**CL 36:4_38:5**

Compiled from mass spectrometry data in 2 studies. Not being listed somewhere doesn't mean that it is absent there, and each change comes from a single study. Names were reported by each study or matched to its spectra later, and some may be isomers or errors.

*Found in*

- whole body (Haemonchus contortus) | 1 study
- brown adipose tissue (Mus musculus) | 1 study
- kidney (Mus musculus) | 1 study
- liver (Mus musculus) | 1 study
- skeletal muscle (Mus musculus) | 1 study
- small intestine (Mus musculus) | 1 study
- testis (Mus musculus) | 1 study

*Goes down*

- Fads2 knockout vs wild type, in brown adipose tissue of 8-10 week old male C57BL/6J mice: 2.9× (n=3)
- Fads2 knockout vs wild type, in kidney of 8-10 week old male C57BL/6J mice: 2.6× (n=3)
- Fads2 knockout vs wild type, in liver of 8-10 week old male C57BL/6J mice: 4.3× (n=3)
- Fads2 knockout vs wild type, in skeletal muscle of 8-10 week old male C57BL/6J mice: 1.8× (n=3)
- Fads2 knockout vs wild type, in small intestine of 8-10 week old male C57BL/6J mice: 3.4× (n=3)
- Fads2 knockout vs wild type, in testis of 8-10 week old male C57BL/6J mice: 3.7× (n=3)